PC 14:0_20:5

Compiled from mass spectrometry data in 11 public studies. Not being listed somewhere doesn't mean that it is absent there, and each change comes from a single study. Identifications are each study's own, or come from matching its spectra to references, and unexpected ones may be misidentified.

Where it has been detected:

- skeletal muscle (Danio rerio)  1 study
- HEK293 cells (Homo sapiens)  1 study
- dried blood spots (Homo sapiens)  1 study
- blood serum (Homo sapiens)  1 study
- A375 cells (Homo sapiens)  1 study
- MCF-7 cells (Homo sapiens)  1 study
- A549 cells (Homo sapiens)  1 study
- MIA PaCa-2 cells (Homo sapiens)  1 study
- RCC4 cells (Homo sapiens)  1 study
- liver (Mus musculus)  1 study
- brain (Mus musculus)  1 study
- white adipose tissue (Myotis lucifugus)  1 study

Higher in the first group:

- adipose tissue of wild-caught male Mozambique tilapia from Loskop Dam | pansteatitis vs healthy, in males | 2× (n=9)